# Pikfyve 1-phosphatidylinositol 3-phosphate 5-kinase in Mus musculus

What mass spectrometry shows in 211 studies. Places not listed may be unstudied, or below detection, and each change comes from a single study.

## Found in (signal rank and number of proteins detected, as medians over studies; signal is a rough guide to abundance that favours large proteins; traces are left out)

- ML-1 cells [rank 1200 of 7000 (1 study)]
- cortical neurons [rank 1200 of 6000 (5 studies, 390 to 4500)]
- spinal cord stem cell cultures [rank 1100 of 4900 (1 study)]
- spermatocytes [rank 1300 of 7000 (1 study)]
- B16-F10 cells [rank 1400 of 7400 (1 study)]
- B16 cells [rank 1500 of 5600 (1 study)]
- thalamus [rank 2000 of 8800 (1 study)]
- CGR8 cells [rank 1700 of 6000 (1 study)]
- Hepa 1-6 cells [rank 2000 of 7800 (1 study)]
- reticulocytes [rank 1000 of 2000 (1 study)]
- B cells [rank 1900 of 6800 (2 studies, 510 to 3300)]
- N9 microglia [rank 2000 of 6300 (1 study)]
- induced regulatory T cells [rank 1600 of 3800 (1 study)]
- pancreas [rank 2300 of 7900 (1 study)]
- podocytes [rank 2300 of 7400 (1 study)]
- Hoxb8-derived macrophages [rank 2000 of 5100 (2 studies, 360 to 3600)]
- cortical GFP-negative cells [rank 1800 of 3900 (2 studies)]
- glomeruli [rank 2800 of 9700 (1 study)]
- MH22a cells [rank 2300 of 6300 (1 study)]
- activated B cells [rank 2600 of 7800 (2 studies, 2500 to 2700)]
- mini-oocytes [rank 2300 of 6000 (1 study)]
- spermatogonia [rank 2500 of 7300 (1 study)]
- fetal liver HSPCs [rank 1900 of 3800 (1 study)]
- NSC-34 cells [rank 2400 of 6300 (1 study)]
- embryo head [rank 2700 of 7400 (1 study)]
- cortical neurons (Mus musculus with West Nile virus) [rank 2200 of 4800 (1 study)]
- full-grown oocytes [rank 1900 of 3800 (2 studies, 1900 to 2000)]
- oocytes [rank 2000 of 3800 (2 studies, 1800 to 2300)]
- hippocampal CA pyramidal cell layer [rank 2000 of 3800 (1 study)]
- striatum [rank 2800 of 7200 (4 studies, 1100 to 4500)]
- subcutaneous adipose tissue [rank 3100 of 8700 (1 study)]
- CD8+ T cells [rank 3000 of 7700 (3 studies, 2800 to 5000)]
- visceral adipose tissue [rank 3200 of 8700 (1 study)]
- cancer-associated fibroblasts [rank 2600 of 5500 (1 study)]
- cortical astrocytes [rank 2800 of 6500 (1 study)]
- immortalized bone marrow-derived macrophages [rank 2300 of 3900 (4 studies, 1300 to 4200)]
- MII oocytes [rank 2700 of 5200 (2 studies, 2000 to 3400)]
- Th17 cells [rank 2900 of 6000 (1 study)]
- primary neurons [rank 3600 of 9200 (1 study)]
- preosteoclasts [rank 2800 of 5600 (1 study)]
- round spermatids [rank 3000 of 6100 (2 studies, 2500 to 3500)]
- olfactory bulb [rank 2700 of 5200 (2 studies, 2500 to 3000)]
- hippocampal neurons [rank 3400 of 8000 (1 study)]
- E0771 cells [rank 3000 of 6000 (1 study)]
- brain [rank 3200 of 6700 (18 studies, middle half 2500 to 3600)]
- hippocampus [rank 3100 of 6000 (15 studies, middle half 2300 to 3800)]
- liver sinusoidal endothelial cells [rank 3200 of 6500 (1 study)]
- pancreatic islets [rank 3700 of 8500 (2 studies, 3400 to 4000)]
- prefrontal cortex [rank 3200 of 6300 (2 studies)]
- BV-2 cells [rank 3400 of 7100 (2 studies, 3200 to 3700)]
- naive CD4+ T cells [rank 2500 of 3800 (1 study)]
- cultured hippocampal neurons [rank 2700 of 4400 (1 study)]
- embryonic stem cells [rank 3400 of 6800 (9 studies, middle half 2500 to 3700)]
- microglia [rank 3400 of 6800 (4 studies, 750 to 5100)]
- Th2 cells [rank 3500 of 7200 (2 studies, 3300 to 3700)]
- testis [rank 3900 of 8400 (3 studies, 1600 to 4200)]
- mast cells [rank 3400 of 6600 (1 study)]
- bone marrow-derived macrophages [rank 3400 of 6300 (6 studies, 670 to 4200)]
- MutuDC cells [rank 3400 of 6400 (1 study)]
- midbrain [rank 3100 of 5100 (1 study)]
- nucleus pulposus [rank 2900 of 4300 (1 study)]
- brown adipose tissue [rank 3500 of 6300 (2 studies, 3000 to 4000)]
- cerebellum [rank 3700 of 6900 (3 studies, 2900 to 3900)]
- MIN6 cells [rank 4100 of 8300 (1 study)]
- ovary [rank 3500 of 5900 (1 study)]
- liver [rank 3700 of 6500 (12 studies, middle half 3200 to 4200)]
- nucleus accumbens [rank 3300 of 5400 (1 study)]
- NIH-3T3 cells [rank 3800 of 6800 (1 study)]
- retina [rank 3900 of 7300 (1 study)]
- kidney [rank 3700 of 6200 (4 studies, 3600 to 4000)]
- blood progenitor cells [rank 4300 of 8300 (1 study)]
- cerebral cortex [rank 3900 of 6800 (7 studies, 2000 to 4800)]
- Hoxb8 progenitor cells [rank 3300 of 4800 (1 study)]
- immortalized macrophages [rank 3400 of 4900 (1 study)]
- LLC cells [rank 3600 of 5500 (1 study)]
- C2C12 cells [rank 4200 of 7200 (1 study)]
- lymph node T cells [rank 4200 of 7000 (1 study)]
- brain endothelial cells [rank 4300 of 7200 (1 study)]
- fibroblasts [rank 4500 of 7900 (1 study)]
- cardiac outflow tract [rank 4000 of 6200 (1 study)]
- spleen [rank 4700 of 8500 (4 studies, 3300 to 6200)]
- lung [rank 5000 of 9400 (2 studies, 3900 to 6100)]
- somites [rank 4500 of 7500 (1 study)]
- IMG microglial cells [rank 4600 of 7700 (2 studies, 4500 to 4800)]
- colon epithelial cells [rank 4700 of 7700 (1 study)]
- embryonic fibroblasts [rank 4400 of 6800 (6 studies, 1000 to 6100)]
- bone marrow inflammatory monocytes [rank 4400 of 6700 (1 study)]
- hypothalamus [rank 4400 of 6700 (2 studies, 4300 to 4500)]
- spinal cord macrophages [rank 4900 of 8400 (1 study)]
- blood myeloid cells [rank 4200 of 6000 (1 study)]
- T cells [rank 4200 of 6100 (1 study)]
- adipose tissue [rank 4400 of 6500 (1 study)]
- posterior presomitic mesoderm [rank 4700 of 7400 (1 study)]
- glomerulus [rank 4400 of 6300 (3 studies, 4200 to 5300)]
- cortex [rank 4500 of 6700 (1 study)]
- cultured microglia [rank 4600 of 7000 (1 study)]
- pluripotent stem cells [rank 4600 of 7000 (1 study)]
- hepatoma cells [rank 5100 of 8600 (1 study)]
- anterior presomitic mesoderm [rank 4900 of 7500 (1 study)]
- kidney tubules [rank 4500 of 6600 (1 study)]
- dorsal root ganglion [rank 5300 of 8800 (2 studies, 5000 to 5600)]
- forebrain [rank 5000 of 7600 (1 study)]
- kidney glomerulus [rank 5400 of 8800 (1 study)]
- gonadal white adipocytes [rank 5300 of 7600 (1 study)]

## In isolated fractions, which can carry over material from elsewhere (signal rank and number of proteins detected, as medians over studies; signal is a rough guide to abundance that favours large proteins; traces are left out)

- dermal microvascular endothelial cells, extracellular vesicles [rank 990 of 3300 (1 study)]
- cerebral cortex, synaptoneurosomes [rank 1800 of 8600 (1 study)]

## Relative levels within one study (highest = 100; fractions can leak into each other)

- BV-2 cells 100, cultured microglia 41, microglia 12

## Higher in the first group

- oocytes isolated from mouse ovaries | postnatal day 5 vs day 2 | 2x (n=6)
- pancreatic islets of female mice | beta-cell Vps41 knockout vs floxed control | 1.7x (n=3)

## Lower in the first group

- splenic CD23+ B cells from mice, purified and stimulated in vitro | TLR9 ligand added vs none, in wild-type B cells stimulated with anti-IgM and anti-CD40 | 1.4x (n=4)
- B cells purified from lymph nodes of adult C57BL/6 mice | anti-IgM (40 h) vs naive | 1.6x (n=3)
- blastocysts from C57BL/6J female x PWK/PhJ male mice, cultured in vitro from 8-cell embryos vs full-grown oocytes of C57BL/6J female mice | blastocyst vs full-grown oocyte | quantified only in Full-grown oocyte (n=2)
- decellularized extracellular matrix of colon from mice | DSS colitis day 80 vs healthy | 1.6x (n=5)
- mouse embryonic fibroblasts and early iPSC colonies during reprogramming with Yamanaka factors | CYLD-deficient vs wild-type, day 4 of reprogramming | 2.2x (n=3)
- mouse embryonic stem cell-derived gastruloids | 48 h vs 0 h | quantified only in 0 h (n=3)
- liver of male C57BL/6J mice | cold (5 °C) vs thermoneutral (30 °C), 3 weeks | 1.8x (n=8)
- mouse embryonic fibroblast (MEF) cells | osmotic stress (sucrose 450 mosm/L, 24 h) vs control medium, both Bpgm knockdown | 2.2x (n=5)
- testes of adult mice | Mov10l1 conditional knockout vs littermate control | 2.8x (n=5)

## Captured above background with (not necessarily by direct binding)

- streptavidin pull-downs of biotinylated proteins from cultured mouse embryonic cortical neurons | Myc-BirA*-TRIM67 deltaRING pull-down vs Myc-BirA* alone | 2.2x (n=2)
- streptavidin pull-downs of BirA*-fusion proximity labeling in mouse embryonic fibroblasts (MEFs) | BirA*-Roquin-1 pull-down vs BirA* alone | 5.5x (n=4)
- anti-BMAL1, anti-CLOCK and control IgG chromatin pull-downs from crosslinked nuclear extracts of liver of adult C57BL/6N mice | CLOCK pull-down vs control IgG | quantified only in Liver CLOCK (n=4)
- anti-BMAL1, anti-CLOCK and control IgG chromatin pull-downs from crosslinked nuclear extracts of lung of adult C57BL/6N mice | CLOCK pull-down vs control IgG | quantified only in Lung CLOCK (n=4)
- anti-HA lysosome immunoprecipitates from mouse Neuro-2a neuroblastoma cells | TMEM192-3xHA anti-HA LysoIP vs untagged background, cells expressing human APOE3 | 820x (n=3)
- anti-HA lysosome immunoprecipitates from mouse Neuro-2a neuroblastoma cells | TMEM192-3xHA anti-HA LysoIP vs untagged background, cells expressing human APOE4 | 300x (n=3)

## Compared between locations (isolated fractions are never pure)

- Mus musculus | kidney vs brain | 1.4x lower (n=2)

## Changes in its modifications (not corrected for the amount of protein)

- S1543 phosphorylation (Q9Z1T6): mouse 3T3-L1 adipocytes differentiated in culture | dexamethasone vs untreated, both insulin-stimulated | 8.3x lower (n=4)
- S1548 phosphorylation (Q9Z1T6): mouse 3T3-L1 adipocytes differentiated in culture | chronic insulin vs untreated, both insulin-stimulated | 1.6x lower (n=4)
- S1548 phosphorylation (Q9Z1T6): mouse 3T3-L1 adipocytes differentiated in culture | dexamethasone vs untreated, both insulin-stimulated | 4.7x lower (n=4)
- S1548 phosphorylation (Q9Z1T6): mouse 3T3-L1 adipocytes differentiated in culture | dexamethasone vs untreated, both unstimulated | 5.4x lower (n=4)
- S1548 phosphorylation (Q9Z1T6): mouse Ba/F3 pro-B cells expressing JAK2 | JAK2 V617F vs wild-type JAK2, both untreated | quantified only in WT untreated (n=4)
- S1548 phosphorylation (Q9Z1T6): Erk1-knockout, Erk2-null mouse embryonic stem cells expressing analogue-sensitive Erk2 Q103A and inducible cRAF-ErT2 | 4OHT induction of cRAF-ErT2 (2 h) vs non-induced, both with DMSO | 2.6x higher (n=3)
- S1694 phosphorylation (Q9Z1T6): hippocampus of adult male C57BL/6N mice | pilocarpine-induced status epilepticus vs mock treatment, both 4 h after, diazepam given to both | 1.4x higher (n=4)
- S1753 phosphorylation (Q9Z1T6): 3T3-L1 adipocytes differentiated in culture from fibroblasts | BCNU and auranofin (2 h) vs untreated, both without insulin | 1.9x lower (n=4)
- S1753 phosphorylation (Q9Z1T6): 3T3-L1 adipocytes differentiated in culture from fibroblasts | BCNU and auranofin (2 h) vs untreated, both stimulated with insulin | 2x lower (n=4)
- S1753 phosphorylation (Q9Z1T6): mouse 3T3-L1 adipocytes differentiated in culture | chronic insulin vs untreated, both insulin-stimulated | 1.6x lower (n=4)
- S1753 phosphorylation (Q9Z1T6): mouse 3T3-L1 adipocytes differentiated in culture | dexamethasone vs untreated, both insulin-stimulated | 3.6x lower (n=4)
- S1753 phosphorylation (Q9Z1T6): mouse 3T3-L1 adipocytes differentiated in culture | dexamethasone vs untreated, both unstimulated | 3.9x lower (n=4)
- S1753 phosphorylation (Q9Z1T6): mouse Ba/F3 pro-B cells expressing JAK2 | ruxolitinib and EPO vs EPO alone, wild-type JAK2 | 1.8x higher (n=4)
- S1753 phosphorylation (Q9Z1T6): mouse Ba/F3 pro-B cells expressing JAK2 V617F | Ybx1 shRNA knockdown vs non-targeting shRNA | 1.5x lower (n=4)
- S1753 phosphorylation (Q9Z1T6): liver of mice | long-acting glucagon analogue vs vehicle, chow diet | 1.9x lower (n=4)
- S20 phosphorylation (Q9Z1T6): mouse 3T3-L1 adipocytes differentiated in culture | insulin (100 nM, 10 min) vs no insulin, in MPQ-treated cells | 3.1x higher (n=4)
- S20 phosphorylation (Q9Z1T6): mouse 3T3-L1 adipocytes differentiated in culture | chronic insulin vs untreated, both insulin-stimulated | 2.6x higher (n=4)
- S20 phosphorylation (Q9Z1T6): mouse 3T3-L1 adipocytes differentiated in culture | dexamethasone vs untreated, both insulin-stimulated | 1.8x lower (n=4)
- S20 phosphorylation (Q9Z1T6): mouse Ba/F3 pro-B cells expressing JAK2 | JAK2 V617F vs wild-type JAK2, both untreated | 2.7x higher (n=4)
- S20 phosphorylation (Q9Z1T6): mouse Ba/F3 pro-B cells expressing JAK2 | EPO vs untreated, wild-type JAK2 | 2.7x higher (n=4)
- S20 phosphorylation (Q9Z1T6): mouse Ba/F3 pro-B cells expressing JAK2 | ruxolitinib and EPO vs EPO alone, wild-type JAK2 | 11x lower (n=4)
- S20 phosphorylation (Q9Z1T6): mouse Ba/F3 pro-B cells expressing JAK2 V617F | MEK inhibitor vs DMSO | 6.3x lower (n=4)
- S20 phosphorylation (Q9Z1T6): mouse Ba/F3 pro-B cells expressing JAK2 V617F | Ybx1 shRNA knockdown vs non-targeting shRNA | 2.4x lower (n=4)
- S20 phosphorylation (Q9Z1T6): mouse embryonic stem cells (E14TG2a) differentiated towards epiblast-like cells | 5 min of epiblast-like cell induction vs untreated | 8.1x higher (n=4)
- S20 phosphorylation (Q9Z1T6): mouse embryonic stem cells (E14TG2a) differentiated towards epiblast-like cells | 30 min of epiblast-like cell induction vs untreated | 9.6x higher (n=4)
- S20 phosphorylation (Q9Z1T6): mouse embryonic stem cells (E14TG2a) differentiated towards epiblast-like cells | 1 h of epiblast-like cell induction vs untreated | 8.3x higher (n=4)
- S23 phosphorylation (Q9Z1T6): 3T3-L1 adipocytes differentiated in culture from fibroblasts | insulin stimulation vs no insulin, both untreated | 13x higher (n=4)
- S23 phosphorylation (Q9Z1T6): mouse 3T3-L1 adipocytes differentiated in culture | insulin (100 nM, 10 min) vs no insulin, in control cells | 5.5x higher (n=6)
- S23 phosphorylation (Q9Z1T6): mouse 3T3-L1 adipocytes differentiated in culture | insulin (100 nM, 10 min) vs no insulin, in TNF-treated cells | 6.7x higher (n=4)
- S23 phosphorylation (Q9Z1T6): mouse 3T3-L1 adipocytes differentiated in culture | insulin (100 nM, 10 min) vs no insulin, in MPQ-treated cells | 8.2x higher (n=4)
- S23 phosphorylation (Q9Z1T6): mouse 3T3-L1 adipocytes differentiated in culture | insulin (100 nM, 10 min) vs no insulin, in antimycin A-treated cells | 6.7x higher (n=4); this study has 4 more such comparisons
- S23 phosphorylation (Q9Z1T6): mouse Ba/F3 pro-B cells expressing JAK2 | JAK2 V617F vs wild-type JAK2, both untreated | 2.3x higher (n=4)
- S23 phosphorylation (Q9Z1T6): mouse Ba/F3 pro-B cells expressing JAK2 | EPO vs untreated, wild-type JAK2 | 2x higher (n=4)
- S23 phosphorylation (Q9Z1T6): mouse Ba/F3 pro-B cells expressing JAK2 | ruxolitinib and EPO vs EPO alone, wild-type JAK2 | 7.4x lower (n=4)
- S23 phosphorylation (Q9Z1T6): mouse Ba/F3 pro-B cells expressing JAK2 V617F | MEK inhibitor vs DMSO | 2.3x lower (n=4)
- S23 phosphorylation (Q9Z1T6): mouse embryonic stem cells (E14TG2a) differentiated towards epiblast-like cells | 30 min of epiblast-like cell induction vs untreated | 2.6x higher (n=4)
- S299 phosphorylation (Q9Z1T6): 3T3-L1 adipocytes differentiated in culture from fibroblasts | insulin stimulation vs no insulin, both untreated | 1.8x higher (n=4)
- S299 phosphorylation (Q9Z1T6): mouse 3T3-L1 adipocytes differentiated in culture | insulin (100 nM, 10 min) vs no insulin, in MPQ-treated cells | 1.9x higher (n=4)
- S299 phosphorylation (Q9Z1T6): mouse 3T3-L1 adipocytes differentiated in culture | dexamethasone vs untreated, both insulin-stimulated | 4.2x lower (n=4)
- S299 phosphorylation (Q9Z1T6): mouse Ba/F3 pro-B cells expressing JAK2 | ruxolitinib and EPO vs EPO alone, wild-type JAK2 | 1.7x lower (n=4)
- S299 phosphorylation (Q9Z1T6): mouse embryonic stem cells grown in SILAC medium | etoposide (0.5 µM, 4 h) vs untreated | 1.7x lower (n=2)
- S299 phosphorylation (Q9Z1T6): cultured hippocampal neurons from mouse embryos (DIV21) | high KCl (56 mM, 5 min) vs low KCl (5.6 mM, 5 min) | 3.3x lower (n=4)
- S307 phosphorylation (Q9Z1T6): mouse 3T3-L1 adipocytes differentiated in culture | chronic insulin vs untreated, both insulin-stimulated | 1.9x lower (n=4)
- S307 phosphorylation (Q9Z1T6): mouse 3T3-L1 adipocytes differentiated in culture | dexamethasone vs untreated, both insulin-stimulated | 1.6x lower (n=4)
- S307 phosphorylation (Q9Z1T6): mouse 3T3-L1 adipocytes differentiated in culture | dexamethasone vs untreated, both unstimulated | 1.8x lower (n=4)
- S307 phosphorylation (Q9Z1T6): mouse embryonic stem cells (E14TG2a) differentiated towards epiblast-like cells | 72 h of epiblast-like cell induction vs untreated | 4.2x lower (n=4)
- S307 phosphorylation (UID20796): mouse IB10 embryonic stem cells | 0.1 Gy X-rays vs unirradiated, 0.5 h after irradiation | 1.6x lower (n=6)
- S307 phosphorylation (Q9Z1T6): mouse NIH3T3 cell clones stably expressing human Erk1 | day 3 vs day 1 after plating, Erk1 R84S | 1.8x lower (n=3)
- S329 phosphorylation (Q9Z1T6): 3T3-L1 adipocytes differentiated in culture from fibroblasts | insulin stimulation vs no insulin, both untreated | quantified only in control insulin (n=4)
- S329 phosphorylation (Q9Z1T6): mouse 3T3-L1 adipocytes differentiated in culture | insulin (100 nM, 10 min) vs no insulin, in control cells | 4.7x higher (n=6)
- S329 phosphorylation (Q9Z1T6): mouse 3T3-L1 adipocytes differentiated in culture | insulin (100 nM, 10 min) vs no insulin, in dexamethasone-treated cells | 15x higher (n=4)
- S329 phosphorylation (Q9Z1T6): mouse 3T3-L1 adipocytes differentiated in culture | insulin (100 nM, 10 min) vs no insulin, in MPQ-treated cells | 5.9x higher (n=4)
- S329 phosphorylation (Q9Z1T6): mouse 3T3-L1 adipocytes differentiated in culture | dexamethasone vs untreated, both insulin-stimulated | 1.9x lower (n=4)
- S475 phosphorylation (Q9Z1T6): mouse Ba/F3 pro-B cells expressing JAK2 | JAK2 V617F vs wild-type JAK2, both untreated | quantified only in V617F untreated (n=4)
- S475 phosphorylation (Q9Z1T6): quiescent primary lung fibroblasts from mice, grown to confluence in culture | 450 mOsm/l medium vs 350 mOsm/l control, both at 37 °C | 1.5x higher (n=2)
- S8 phosphorylation (Q9Z1T6): mouse embryonic stem cells grown in SILAC medium | etoposide (0.5 µM, 4 h) vs untreated | 1.5x lower (n=2)
- T326 phosphorylation (Q9Z1T6): Erk1-knockout, Erk2-null mouse embryonic stem cells expressing analogue-sensitive Erk2 Q103A and inducible cRAF-ErT2 | 4OHT induction of cRAF-ErT2 (2 h) vs non-induced, both with DMSO | 1.4x higher (n=3)
- T341 phosphorylation (Q9Z1T6): cultured hippocampal neurons from mouse embryos (DIV21) | high KCl (56 mM, 5 min) vs low KCl (5.6 mM, 5 min) | 1.8x higher (n=4)
- T477 phosphorylation (Q9Z1T6): mouse 3T3-L1 adipocytes differentiated in culture | dexamethasone vs untreated, both insulin-stimulated | 1.8x lower (n=4)
- Y1771 phosphotyrosine (Q9Z1T6): mouse NMuMG mammary epithelial cells stably expressing the indicated construct | Fgfr2 lacking exon 18 vs full-length Fgfr2 | 1.6x higher (n=3)